## stxbp2, Syntaxin-binding protein 2, Danio rerio [Q6NUX6]

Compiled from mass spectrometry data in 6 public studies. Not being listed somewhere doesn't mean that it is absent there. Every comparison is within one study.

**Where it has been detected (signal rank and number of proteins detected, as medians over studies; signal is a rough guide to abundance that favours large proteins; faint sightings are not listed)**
* sperm  no. 1200 of 4700 (1 study)
* atrium  no. 2400 of 5300 (1 study)
* liver  no. 2400 of 5200 (1 study)
* larval trunk  no. 2800 of 5700 (1 study)
* larva  no. 3000 of 6000 (1 study)
* ventricle  no. 3400 of 5000 (1 study)

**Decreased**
* day 14 (stationary phase) vs day 8 (exponential phase) [zebrafish PAC2 embryonic cell line cultured cells]: 1.6x (n=4)
* day 28 (late stationary phase) vs day 4 (early exponential phase) [zebrafish PAC2 embryonic cell line cultured cells]: 1.8x (n=3)
* day 18 (early stationary phase) vs day 7 (mid-exponential phase) [zebrafish PAC2 embryonic cell line cultured cells]: 2.2x (n=3)